== Putative lipoprotein (PA14_16640) in Pseudomonas aeruginosa ==

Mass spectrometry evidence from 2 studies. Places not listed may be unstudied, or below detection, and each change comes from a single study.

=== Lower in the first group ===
- Pseudomonas aeruginosa UCBPP-PA14 cells in MOPS minimal medium; 24 h carbon starvation (after nitrogen starvation) vs 48 h nitrogen starvation: 4.6x (n=4)
- Pseudomonas aeruginosa UCBPP-PA14 cells in MOPS minimal medium; nutrient-replete growth vs 48 h nitrogen starvation: 5.7x (n=4)
- Pseudomonas aeruginosa PA14 liquid cultures; 3 h vs 1 h of growth: 1.7x (n=4)